## Mus musculus Protocadherin gamma-C5 (Pcdhgc5)

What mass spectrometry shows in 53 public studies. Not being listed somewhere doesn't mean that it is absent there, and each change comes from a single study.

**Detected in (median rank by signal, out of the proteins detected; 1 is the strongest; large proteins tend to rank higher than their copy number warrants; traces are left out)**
  cerebrospinal fluid | #660 of 1900 (4 studies, 540 to 1200)
  dentate gyrus | #1200 of 4700 (1 study)
  cerebral cortex | #2200 of 7000 (5 studies, 1100 to 2900)
  prefrontal cortex | #2500 of 6200 (3 studies, 2000 to 3300)
  hippocampus | #2800 of 6600 (14 studies, middle half 2600 to 3200)
  hippocampal neurons | #3400 of 8000 (1 study)
  cortex | #3000 of 5400 (2 studies, 2800 to 3300)
  brain | #3200 of 6000 (15 studies, middle half 2400 to 3800)
  striatum | #3200 of 5600 (4 studies, 1600 to 4500)
  nucleus accumbens | #3600 of 5400 (1 study)
  ML-1 cells | #4500 of 7100 (1 study)
  thalamus | #5200 of 8800 (1 study)
  cortical neurons | #5500 of 8600 (1 study)

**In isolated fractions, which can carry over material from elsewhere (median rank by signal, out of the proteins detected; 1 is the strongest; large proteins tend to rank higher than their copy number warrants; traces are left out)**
  cerebral cortex, synaptosomes | #1800 of 8100 (1 study)
  hippocampus, synaptosomes | #1900 of 8100 (1 study)
  cerebral cortex, synaptoneurosomes | #2100 of 8600 (1 study)

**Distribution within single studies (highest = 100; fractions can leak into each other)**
  frontal cortex 100, hippocampus 75, olfactory bulb 62, septum 39, down to tectum 19

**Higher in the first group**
  brain of C57BL/6J mice | 4 weeks vs 1 week of age | 8-fold (n=9)

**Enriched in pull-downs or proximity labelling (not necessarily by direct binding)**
  brain tissue of wild-type and R6/2 Huntington's disease model mice, co-immunoprecipitation | anti-RBM5 rabbit antibody pull-down vs no-antibody control, wild type | quantified only in WT RBM5 rabbit Ab (n=4)
  biotinylated proteins captured from hippocampal CA1 of mice | PSD95-TurboID in stratum radiatum vs control TurboID | 2.9-fold (n=4)
  primary hippocampal neurons from wild-type neonatal mice cultured to DIV12, biotinylated by antibody-guided proximity labeling | anti-IgLON5 antibody-induced IgLON5 cluster proximity labeling vs control IgG labeling | 8.5-fold (n=4)

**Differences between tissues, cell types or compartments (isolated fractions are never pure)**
  Mus musculus | cerebellum vs frontal cortex | 4.7-fold lower (n=8)

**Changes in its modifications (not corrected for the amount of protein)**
  S736 phosphorylation (Q91XW9): ULK1/ULK2 double knockout mouse embryonic fibroblasts | HBSS starvation (1 h) vs fed DMEM, in ULK1-re-expressing cells | 2.7-fold higher (n=5)
  S736 phosphorylation (Q91XW9): hippocampus of adult male C57BL/6N mice | pilocarpine-induced status epilepticus vs mock treatment, both 24 h after, diazepam given to both | 1.5-fold higher (n=4)
  T756 phosphorylation (Q91XW9): hippocampus of adult male C57BL/6N mice | pilocarpine-induced status epilepticus vs mock treatment, both 4 h after, diazepam given to both | 1.4-fold lower (n=4)